# Schizosaccharomyces pombe tif11 (Eukaryotic translation initiation factor 1A)

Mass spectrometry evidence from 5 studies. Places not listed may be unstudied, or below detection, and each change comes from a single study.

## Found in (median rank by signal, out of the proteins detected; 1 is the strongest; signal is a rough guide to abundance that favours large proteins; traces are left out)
  cultured cells: rank 590 of 1800 (4 studies, 370 to 720)

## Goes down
  phosphate-free medium for 8 h vs before starvation, in Schizosaccharomyces pombe whole-cell lysates: 1.5-fold
  phosphate-free medium for 12 h vs before starvation, in Schizosaccharomyces pombe whole-cell lysates: 1.6-fold
  phosphate-free medium for 24 h vs before starvation, in Schizosaccharomyces pombe whole-cell lysates: 1.8-fold